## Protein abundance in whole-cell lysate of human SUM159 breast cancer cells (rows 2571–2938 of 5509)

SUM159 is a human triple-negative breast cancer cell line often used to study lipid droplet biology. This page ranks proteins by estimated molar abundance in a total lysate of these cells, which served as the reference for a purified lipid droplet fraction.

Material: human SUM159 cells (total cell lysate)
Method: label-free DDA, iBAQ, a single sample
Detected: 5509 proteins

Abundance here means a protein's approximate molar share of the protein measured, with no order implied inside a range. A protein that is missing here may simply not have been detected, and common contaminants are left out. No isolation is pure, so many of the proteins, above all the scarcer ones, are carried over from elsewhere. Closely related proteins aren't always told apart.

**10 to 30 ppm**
Acetoacetyl-CoA synthetase (AACS)
Protein AATF (AATF)
BRISC complex subunit Abraxas 2 (ABRAXAS2)
ADP-dependent glucokinase (ADPGK)
1-acyl-sn-glycerol-3-phosphate acyltransferase epsilon (AGPAT5)
Ferroptosis suppressor protein 1 (AIFM2)
A-kinase anchor protein 1, mitochondrial (AKAP1)
A-kinase anchor protein 8 (AKAP8)
A-kinase anchor protein 8-like (AKAP8L)
Delta-aminolevulinic acid dehydratase (ALAD)
Dolichyl pyrophosphate Glc1Man9GlcNAc2 alpha-1,3-glucosyltransferase (ALG8)
AMP deaminase 2 (AMPD2)
Rabankyrin-5 (ANKFY1)
MICOS complex subunit MIC26 (APOO)
RNA helicase aquarius (AQR)
ADP-ribosylation factor GTPase-activating protein 1 (ARFGAP1)
ADP-ribosylation factor GTPase-activating protein 2 (ARFGAP2)
E3 ubiquitin-protein ligase ARIH1 (ARIH1)
ADP-ribosylation factor-like protein 6-interacting protein 4 (ARL6IP4)
Armadillo repeat-containing protein 10 (ARMC10)
Damage-control phosphatase ARMT1 (ARMT1)
Actin-related protein 2/3 complex subunit 1A (ARPC1A)
Activating signal cointegrator 1 complex subunit 3 (ASCC3)
Autophagy protein 5 (ATG5)
Endoplasmic reticulum transmembrane helix translocase (ATP13A1)
ATP synthase peripheral stalk subunit F6, mitochondrial (ATP5PF)
ATP synthase mitochondrial F1 complex assembly factor 1 (ATPAF1)
Ataxin-2 (ATXN2)
Ataxin-7-like protein 3B (ATXN7L3B)
Aurora kinase B (AURKB)
BRISC and BRCA1-A complex member 2 (BABAM2)
Tyrosine-protein kinase BAZ1B (BAZ1B)
Bcl-2-like protein 1 (BCL2L1)
Nucleosome-remodeling factor subunit BPTF (BPTF)
Seipin (BSCL2)
18S rRNA (guanine-N(7))-methyltransferase (BUD23)
Leydig cell tumor 10 kDa protein homolog (C19orf53)
UPF0598 protein C8orf82 (C8orf82)
Splicing factor C9orf78 (C9orf78)
Cyclin-H (CCNH)
Vacuolar fusion protein CCZ1 homolog (CCZ1/CCZ1B)
CD276 antigen (CD276)
CD320 antigen (CD320)
Cytidine deaminase (CDA)
Cell division cycle protein 20 homolog (CDC20)
Cell division cycle protein 27 homolog (CDC27)
Borealin (CDCA8)
CUB domain-containing protein 1 (CDCP1)
Cyclin-dependent kinase 11B (CDK11B/CDK11A)
Cyclin-dependent kinase 2-associated protein 1 (CDK2AP1/CDK2AP2)
Cyclin-dependent kinase 9 (CDK9)
Craniofacial development protein 1 (CFDP1)
Small ribosomal subunit protein mS37 (CHCHD1)
Chromatin accessibility complex protein 1 (CHRAC1)
Cytosolic iron-sulfur assembly component 2A (CIAO2A)
Creatine kinase U-type, mitochondrial (CKMT1A/CKMT2)
Lipid scramblase CLPTM1L (CLPTM1L)
N-acylneuraminate cytidylyltransferase (CMAS)
Protein canopy homolog 3 (CNPY3)
Cytochrome c oxidase assembly factor 6 homolog (COA6)
Collagen alpha-3(VI) chain (COL6A3)
COMM domain-containing protein 4 (COMMD4)
Ubiquinone biosynthesis protein COQ9, mitochondrial (COQ9)
Heme A synthase COX15 (COX15)
Cleavage and polyadenylation specificity factor subunit 2 (CPSF2)
Carnitine O-palmitoyltransferase 2, mitochondrial (CPT2)
Rootletin (CROCC)
Cartilage-associated protein (CRTAP)
Casein kinase I isoform delta (CSNK1D)
Cleavage stimulation factor subunit 2 tau variant (CSTF2T)
Procathepsin L (CTSL)
Cullin-5 (CUL5)
CWF19-like protein 1 (CWF19L1)
Lanosterol 14-alpha demethylase (CYP51A1)
DDB1- and CUL4-associated factor 7 (DCAF7)
Probable ATP-dependent RNA helicase DDX41 (DDX41)
Probable ATP-dependent RNA helicase DDX52 (DDX52)
7-dehydrocholesterol reductase (DHCR7)
Dehydrogenase/reductase SDR family member 4 (DHRS4)
Dehydrogenase/reductase SDR family member 9 (DHRS9)
ATP-dependent RNA helicase DHX29 (DHX29)
UDP-N-acetylglucosamine--dolichyl-phosphate N-acetylglucosaminephosphotransferase (DPAGT1)
Protein DPCD (DPCD)
Dihydropyrimidinase-related protein 4 (DPYSL4)
Desmoglein-2 (DSG2)
Nondiscriminating glutamyl-tRNA synthetase EARS2, mitochondrial (EARS2)
Epidermal growth factor receptor (EGFR)
EARP and GARP complex-interacting protein 1 (EIPR1)
Elongator complex protein 2 (ELP2)
Elongator complex protein 5 (ELP5)
ER membrane protein complex subunit 10 (EMC10)
Echinoderm microtubule-associated protein-like 4 (EML4)
Epsin-1 (EPN1)
Epidermal growth factor receptor substrate 15 (EPS15)
Epidermal growth factor receptor substrate 15-like 1 (EPS15L1)
Epidermal growth factor receptor kinase substrate 8 (EPS8)
GTPase Era, mitochondrial (ERAL1)
Ergosterol biosynthetic protein 28 homolog (ERG28)
ERI1 exoribonuclease 3 (ERI3)
Oxaloacetate tautomerase FAHD2A, mitochondrial (FAHD2A/FAHD2B)
Protein FAM107B (FAM107B)
Protein FAM210A (FAM210A)
FAST kinase domain-containing protein 2, mitochondrial (FASTKD2)
F-box only protein 22 (FBXO22)
Squalene synthase (FDFT1)
Adrenodoxin, mitochondrial (FDX1)
Fermitin family homolog 3 (FERMT3)
Pre-mRNA 3'-end-processing factor FIP1 (FIP1L1)
Ketosamine-3-kinase (FN3KRP)
FAD-dependent oxidoreductase domain-containing protein 1 (FOXRED1)
Protein FRG1 (FRG1)
Glucose-6-phosphatase 3 (G6PC3)
Guanidinoacetate N-methyltransferase (GAMT)
Transcriptional repressor p66-beta (GATAD2B)
Glutamyl-tRNA(Gln) amidotransferase subunit C, mitochondrial (GATC)
Gem-associated protein 4 (GEMIN4)
Glucose-induced degradation protein 8 homolog (GID8)
Golgi-associated plant pathogenesis-related protein 1 (GLIPR2)
Glomulin (GLMN)
Glutaredoxin-2, mitochondrial (GLRX2)
Cytokine-like nuclear factor N-PAC (GLYR1)
Mannose-1-phosphate guanylyltransferase regulatory subunit alpha (GMPPA)
Guanine nucleotide-binding protein-like 3-like protein (GNL3L)
N-acetylglucosamine-6-sulfatase (GNS)
Golgi membrane protein 1 (GOLM1)
Vesicle transport protein GOT1B (GOLT1B)
Golgi-associated PDZ and coiled-coil motif-containing protein (GOPC)
Golgi SNAP receptor complex member 2 (GOSR2)
G patch domain-containing protein 4 (GPATCH4)
Glypican-1 (GPC1)
G-patch domain and KOW motifs-containing protein (GPKOW)
GPN-loop GTPase 1 (GPN1)
Glutathione S-transferase Mu 1 (GSTM1/GSTM4)
General transcription factor IIH subunit 2-like protein (GTF2H2C/GTF2H2)
General transcription factor 3C polypeptide 5 (GTF3C5)
Holocytochrome c-type synthase (HCCS)
Protein deacetylase HDAC6 (HDAC6)
HEAT repeat-containing protein 3 (HEATR3)
Probable E3 ubiquitin-protein ligase HERC4 (HERC4)
Protein HEXIM1 (HEXIM1)
Hydroxymethylglutaryl-CoA synthase, cytoplasmic (HMGCS1)
High mobility group nucleosome-binding domain-containing protein 3 (HMGN3)
Heterogeneous nuclear ribonucleoprotein L-like (HNRNPLL)
Homer protein homolog 3 (HOMER3)
Protein Hook homolog 3 (HOOK3)
Heat shock protein beta-8 (HSPB8)
Protein HTATIP2 (HTATIP2)
Serine protease HTRA2, mitochondrial (HTRA2)
Immunoglobulin-binding protein 1 (IGBP1)
Cation-independent mannose-6-phosphate receptor (IGF2R)
Integrin-linked kinase-associated serine/threonine phosphatase 2C (ILKAP)
2-hydroxyacyl-CoA lyase 2 (ILVBL)
Integrator complex subunit 3 (INTS3)
Interferon regulatory factor 2-binding protein 2 (IRF2BP2)
Immunity-related GTPase family Q protein (IRGQ)
Iron-sulfur cluster assembly enzyme ISCU (ISCU)
Integrin alpha-6 (ITGA6)
E3 ubiquitin-protein ligase KCMF1 (KCMF1)
3-ketodihydrosphingosine reductase (KDSR)
Kinesin-like protein KIF11 (KIF11)
Kinesin-like protein KIF20A (KIF20A)
Kinesin-like protein KIF2C (KIF2C)
La-related protein 4 (LARP4)
Ribosomal biogenesis protein LAS1L (LAS1L)
Lysocardiolipin acyltransferase 1 (LCLAT1)
LIM domain-binding protein 1 (LDB1)
LEM domain-containing protein 2 (LEMD2)
Galectin-8 (LGALS8)
Protein lin-7 homolog C (LIN7C)
Leucine-rich repeat-containing protein 57 (LRRC57)
Lanosterol synthase (LSS)
Protein LTV1 homolog (LTV1)
Tyrosine-protein kinase Lyn (LYN)
LYR motif-containing protein 4 (LYRM4)
ADP-ribose glycohydrolase MACROD1 (MACROD1)
Melanoma-associated antigen D2 (MAGED2)
Dolichyl-diphosphooligosaccharide--protein glycosyltransferase subunit MAGT1 (MAGT1)
m-AAA protease-interacting protein 1, mitochondrial (MAIP1)
Mitogen-activated protein kinase kinase kinase 20 (MAP3K20)
Microtubule-associated protein RP/EB family member 2 (MAPRE2)
Protein max (MAX)
MAPK regulated corepressor interacting protein 2 (MCRIP2)
Mitofusin-2 (MFN2)
Mannosyl-oligosaccharide glucosidase (MOGS)
M-phase phosphoprotein 6 (MPHOSPH6)
Large ribosomal subunit protein uL10m (MRPL10)
Large ribosomal subunit protein uL30m (MRPL30)
Large ribosomal subunit protein mL42 (MRPL42)
Small ribosomal subunit protein uS10m (MRPS10)
Small ribosomal subunit protein uS12m (MRPS12)
Myocardin-related transcription factor B (MRTFB)
DNA mismatch repair protein Msh2 (MSH2)
RNA-binding protein Musashi homolog 2 (MSI2)
5-formyltetrahydrofolate cyclo-ligase (MTHFS)
Methionine synthase reductase (MTRR)
Myosin-10 (MYH10)
Unconventional myosin-VI (MYO6)
N-alpha-acetyltransferase 20 (NAA20)
N-alpha-acetyltransferase 25, NatB auxiliary subunit (NAA25)
N-acetyl-D-glucosamine kinase (NAGK)
Neurochondrin (NCDN)
Neutral cholesterol ester hydrolase 1 (NCEH1)
Neuronal calcium sensor 1 (NCS1)
Nicastrin (NCSTN)
NADH dehydrogenase [ubiquinone] 1 alpha subcomplex subunit 12 (NDUFA12)
NADH dehydrogenase [ubiquinone] 1 beta subcomplex subunit 11, mitochondrial (NDUFB11)
NADH dehydrogenase [ubiquinone] 1 beta subcomplex subunit 7 (NDUFB7)
NADH dehydrogenase [ubiquinone] 1 beta subcomplex subunit 8, mitochondrial (NDUFB8)
NADH-ubiquinone oxidoreductase 75 kDa subunit, mitochondrial (NDUFS1)
NADH dehydrogenase [ubiquinone] flavoprotein 2, mitochondrial (NDUFV2)
Nuclear factor 1 C-type (NFIC)
Cysteine desulfurase (NFS1)
Protein NipSnap homolog 1 (NIPSNAP1)
NF-kappa-B-repressing factor (NKRF)
Nucleolar protein 3 (NOL3)
Polynucleotide 5'-hydroxyl-kinase NOL9 (NOL9)
Cytosolic purine 5'-nucleotidase (NT5C2)
Nucleobindin-2 (NUCB2)
Oxidized purine nucleoside triphosphate hydrolase (NUDT1)
Acyl-coenzyme A diphosphatase NUDT19 (NUDT19)
ADP-ribose pyrophosphatase, mitochondrial (NUDT9)
Protein numb homolog (NUMB)
Nuclear pore complex protein Nup153 (NUP153)
Nucleoporin NUP188 (NUP188)
Nuclear pore complex protein Nup88 (NUP88)
Nuclear pore complex protein Nup98-Nup96 (NUP98)
Nuclear RNA export factor 1 (NXF1)
Metalloendopeptidase OMA1, mitochondrial (OMA1)
Origin recognition complex subunit 4 (ORC4)
Ubiquitin thioesterase otulin (OTULIN)
RNA polymerase II-associated factor 1 homolog (PAF1)
PALM2-AKAP2 fusion protein (PALM2AKAP2)
Poly(A)-specific ribonuclease PARN (PARN)
PRKC apoptosis WT1 regulator protein (PAWR)
Retinal rod rhodopsin-sensitive cGMP 3',5'-cyclic phosphodiesterase subunit delta (PDE6D)
Pyruvate dehydrogenase protein X component, mitochondrial (PDHX)
Protein disulfide-isomerase A5 (PDIA5)
Peroxisomal membrane protein PEX14 (PEX14)
Peroxisomal targeting signal 1 receptor (PEX5)
Phosphoinositide 3-kinase regulatory subunit 4 (PIK3R4)
Phosphatidylinositol 5-phosphate 4-kinase type-2 gamma (PIP4K2C)
Plakophilin-3 (PKP3)
Pleckstrin homology domain-containing family F member 1 (PLEKHF1)
DNA-directed RNA polymerase II subunit RPB1 (POLR2A)
Protein phosphatase 1A (PPM1A)
E3 ubiquitin-protein ligase PPP1R11 (PPP1R11)
Serine/threonine-protein phosphatase 2A 56 kDa regulatory subunit epsilon isoform (PPP2R5E)
Serine/threonine-protein phosphatase 4 regulatory subunit 2 (PPP4R2)
Serine/threonine-protein phosphatase 4 regulatory subunit 3A (PPP4R3A)
Lysosomal Pro-X carboxypeptidase (PRCP)
Guanine nucleotide-exchange factor SEC12 (PREB)
DNA primase large subunit (PRIM2)
Protein kinase C alpha type (PRKCA)
Major prion protein (PRNP)
Mitochondrial ribonuclease P catalytic subunit (PRORP)
Serine/threonine-protein kinase PRP4 homolog (PRP4K)
U4/U6 small nuclear ribonucleoprotein Prp3 (PRPF3)
Phosphoribosyl pyrophosphate synthase-associated protein 1 (PRPSAP1)
Protein PRRC2C (PRRC2C)
Proteasome assembly chaperone 4 (PSMG4)
Pentatricopeptide repeat-containing protein 1, mitochondrial (PTCD1)
Prostaglandin reductase 2 (PTGR2)
Tyrosine-protein phosphatase non-receptor type 2 (PTPN2)
6-pyruvoyl tetrahydrobiopterin synthase (PTS)
Pseudouridylate synthase 1 homolog (PUS1)
Transcriptional regulator QRICH1 (QRICH1)
Rab11 family-interacting protein 1 (RAB11FIP1)
Ras-related protein Rab-3D (RAB3D)
Rab3 GTPase-activating protein catalytic subunit (RAB3GAP1)
Double-strand-break repair protein rad21 homolog (RAD21)
RAF proto-oncogene serine/threonine-protein kinase (RAF1)
Ankycorbin (RAI14)
Ran-binding protein 9 (RANBP9)
Retinoblastoma-binding protein 5 (RBBP5)
RNA-binding protein 10 (RBM10)
RNA-binding protein 26 (RBM26)
RNA-binding protein 34 (RBM34)
Recombining binding protein suppressor of hairless (RBPJ)
RNA exonuclease 4 (REXO4)
Serine/threonine-protein kinase RIO2 (RIOK2)
RecQ-mediated genome instability protein 2 (RMI2)
E3 ubiquitin-protein ligase RNF113A (RNF113A)
E3 ubiquitin-protein ligase RNF126 (RNF126)
Protein XRP2 (RP2)
Ribose-5-phosphate isomerase (RPIA)
Regulation of nuclear pre-mRNA domain-containing protein 1A (RPRD1A)
Active regulator of SIRT1 (RPS19BP1)
Ribosomal RNA-processing protein 8 (RRP8)
RNA polymerase-associated protein RTF1 homolog (RTF1)
Replication termination factor 2 (RTF2)
Scavenger receptor class B member 1 (SCARB1)
Syndecan-4 (SDC4)
Stromal cell-derived factor 2 (SDF2)
Succinate dehydrogenase assembly factor 2, mitochondrial (SDHAF2)
Protein transport protein Sec24B (SEC24B)
Protein transport protein Sec24D (SEC24D)
Thioredoxin reductase-like selenoprotein T (SELENOT)
Sentrin-specific protease 3 (SENP3)
SHC SH2 domain-binding protein 1 (SHCBP1)
Sedoheptulokinase (SHPK)
Mitochondrial carnitine/acylcarnitine carrier protein (SLC25A20)
Solute carrier family 35 member F6 (SLC35F6)
SAFB-like transcription modulator (SLTM)
Mothers against decapentaplegic homolog 2 (SMAD2/SMAD3)
SWI/SNF complex subunit SMARCC1 (SMARCC1)
SWI/SNF-related matrix-associated actin-dependent regulator of chromatin subfamily D member 2 (SMARCD2)
U4/U6.U5 small nuclear ribonucleoprotein 27 kDa protein (SNRNP27)
Beta-2-syntrophin (SNTB2)
Protein SON (SON)
Sperm-associated antigen 7 (SPAG7)
Spartin (SPART)
SPRY domain-containing protein 7 (SPRYD7)
Proto-oncogene tyrosine-protein kinase Src (SRC)
Serine/arginine-rich splicing factor 4 (SRSF4)
Sulfiredoxin-1 (SRXN1)
Single-stranded DNA-binding protein 2 (SSBP2)
Cohesin subunit SA-2 (STAG2)
Metalloreductase STEAP3 (STEAP3)
Serine/threonine-protein kinase 4 (STK4)
Syntaxin-12 (STX12)
Syntaxin-4 (STX4)
SUN domain-containing protein 2 (SUN2)
Surfeit locus protein 6 (SURF6)
Symplekin (SYMPK)
SUZ RNA-binding domain-containing (SZRD1)
TBC1 domain family member 15 (TBC1D15)
Testis-expressed protein 10 (TEX10)
Protein-glutamine gamma-glutamyltransferase 2 (TGM2)
THO complex subunit 2 (THOC2)
Mitochondrial import inner membrane translocase subunit Tim21 (TIMM21)
Transmembrane protein 126A (TMEM126A)
Transmembrane protein 87A (TMEM87A)
Target of Myb1 membrane trafficking protein (TOM1)
Trophoblast glycoprotein (TPBG)
Trafficking protein particle complex subunit 1 (TRAPPC1)
Trafficking protein particle complex subunit 4 (TRAPPC4)
Trafficking protein particle complex subunit 6B (TRAPPC6B)
tRNA (guanine(27)-N(2))-dimethyltransferase (TRMT1L)
tRNA (guanine(37)-N(1))-methyltransferase (TRMT5)
Transformation/transcription domain-associated protein (TRRAP)
Testis-specific Y-encoded-like protein 2 (TSPYL2)
Thiosulfate sulfurtransferase (TST)
Gamma-tubulin complex component 2 (TUBGCP2)
Ubiquitin-like modifier-activating enzyme 5 (UBA5)
Ubiquitin-associated protein 2 (UBAP2)
Ubiquitin/ISG15-conjugating enzyme E2 L6 (UBE2L6)
E3 ubiquitin-protein ligase UBR4 (UBR4)
Putative E3 ubiquitin-protein ligase UBR7 (UBR7)
Ubiquitin carboxyl-terminal hydrolase 22 (USP22)
Probable U3 small nucleolar RNA-associated protein 11 (UTP11)
Something about silencing protein 10 (UTP3)
Guanine nucleotide exchange factor VAV3 (VAV3)
Vitamin K epoxide reductase complex subunit 1-like protein 1 (VKORC1L1)
Vacuolar protein-sorting-associated protein 36 (VPS36)
Tryptophan--tRNA ligase, mitochondrial (WARS2)
WD repeat-containing protein 55 (WDR55)
WD repeat-containing protein 75 (WDR75)
Pre-mRNA-splicing factor SYF1 (XAB2)
Transcriptional coactivator YAP1 (YAP1)
Tyrosine--tRNA ligase, mitochondrial (YARS2)
Protein YIF1B (YIF1B)
Protein YIPF4 (YIPF4)
Threonylcarbamoyl-AMP synthase (YRDC)
Transcriptional repressor protein YY1 (YY1)
mRNA decay activator protein ZFP36L1 (ZFP36L1)
Zinc finger protein 428 (ZNF428)
Cytoplasmic 60S subunit biogenesis factor ZNF622 (ZNF622)
Centromere/kinetochore protein zw10 homolog (ZW10)